VPS50 subunit of EARP/GARPII complex (VPS50), Sus scrofa

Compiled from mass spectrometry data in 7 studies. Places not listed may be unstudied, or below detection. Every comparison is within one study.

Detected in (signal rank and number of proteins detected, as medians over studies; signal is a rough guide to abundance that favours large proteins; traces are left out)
* oocytes	rank 710 of 1700 (1 study)
* caudate nucleus	rank 1500 of 5100 (1 study)
* pituitary gland	rank 2300 of 6400 (1 study)
* cerebral cortex	rank 2100 of 4600 (1 study)
* kidney	rank 2200 of 3300 (1 study)
* lung	rank 3100 of 6100 (1 study)
* pancreatic ductal organoids	rank 4300 of 8300 (1 study)
* pancreas	rank 4300 of 6900 (1 study)